**CEF1 (Pre-mRNA-splicing factor CEF1) in Saccharomyces cerevisiae**

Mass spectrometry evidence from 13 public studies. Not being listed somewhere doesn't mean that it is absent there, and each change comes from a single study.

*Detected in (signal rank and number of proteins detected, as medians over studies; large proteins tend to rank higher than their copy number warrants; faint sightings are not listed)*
  cultured cells; rank 2100 of 4000 (9 studies, middle half 1900 to 2800)

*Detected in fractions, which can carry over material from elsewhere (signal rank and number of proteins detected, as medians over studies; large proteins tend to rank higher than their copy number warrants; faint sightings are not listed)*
  cultured cells, chromatin; rank 1200 of 4600 (1 study)

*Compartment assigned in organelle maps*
  nucleus; yeast cells

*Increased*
  soluble fraction of Saccharomyces cerevisiae cultures; 42 °C for 30 min vs 25 °C: 12x (n=6)
  whole-cell homogenate of Saccharomyces cerevisiae (strain SSY122) cells grown in SCD medium; 8 mM DTT (2 h) vs untreated: quantified only in DTT (n=3)

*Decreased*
  chromatin fraction of alpha-factor G1-arrested Saccharomyces cerevisiae cells; Zeocin vs untreated, in wild-type cells: 1.4x (n=3)

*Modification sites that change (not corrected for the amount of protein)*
  S342 phosphorylation (Q03654): Saccharomyces cerevisiae wild-type cells grown in synthetic dextrose complete medium; nitrogen starvation vs exponential growth, wild type: 1.7x higher (n=6)
  S419 phosphorylation (Q03654): Saccharomyces cerevisiae wild-type cells grown in synthetic dextrose complete medium; nitrogen starvation vs exponential growth, wild type: 1.8x lower (n=6)